mgt (Monofunctional glycosyltransferase), Staphylococcus aureus

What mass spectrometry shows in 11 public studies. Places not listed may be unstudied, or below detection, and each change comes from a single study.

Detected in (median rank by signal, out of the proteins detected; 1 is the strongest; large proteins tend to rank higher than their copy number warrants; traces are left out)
- cultured cells; no. 930 of 1600 (8 studies, middle half 910 to 1000)

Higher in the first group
- pooled human serum (2 h) vs RPMI 1640 medium (2 h) [Staphylococcus aureus strain BPH2819 cultured cells]: 2.9-fold (n=6)
- stp deletion vs wild type [Staphylococcus aureus cultures exposed to acidic DMEM]: 1.6-fold (n=4)
- pknB deletion vs wild type [Staphylococcus aureus cultures exposed to acidic DMEM]: 1.6-fold (n=4)
- 3.13 µM I16 vs DMSO, exponential phase [Staphylococcus aureus NCTC 8325 cultures in exponential growth phase]: 3-fold (n=3)
- 3.13 µM I16 vs DMSO, stationary phase [Staphylococcus aureus NCTC 8325 cultures in stationary growth phase]: 1.7-fold (n=3)
- 6 µM L15 (5 h) vs DMSO [Staphylococcus aureus USA300 Lac (JE2) cells]: 4.5-fold (n=4)
- cefazolin (16 µg/mL) vs untreated [Staphylococcus aureus USA300 JE2 cultures in BHI broth]: 2.9-fold (n=3)
- growth on bovine serum vs growth on BHI [Staphylococcus aureus JE2 (MRSA) cultures grown on agar]: 19-fold (n=5)

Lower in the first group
- 6 h vs 3 h of growth [secreted proteins from Staphylococcus aureus USA300 LAC cultures grown in TSB]: 1.7-fold (n=4)
- growth in milk vs growth on bovine serum [Staphylococcus aureus JE2 (MRSA) cultures grown on agar]: 34-fold (n=5)